Title: Uncharacterized protein (PF3D7_1122300) in Plasmodium falciparum

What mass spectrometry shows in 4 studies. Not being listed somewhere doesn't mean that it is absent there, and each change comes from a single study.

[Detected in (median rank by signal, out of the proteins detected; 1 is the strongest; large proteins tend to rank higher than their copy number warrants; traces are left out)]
- cultured cells (Plasmodium falciparum with Homo sapiens)	no. 830 of 2500 (1 study)
- gametocytes	no. 1200 of 4700 (1 study)
- cultured cells	no. 1600 of 3800 (2 studies, 1500 to 1800)
- asexual blood stage (Plasmodium falciparum with Homo sapiens)	no. 3000 of 5900 (1 study)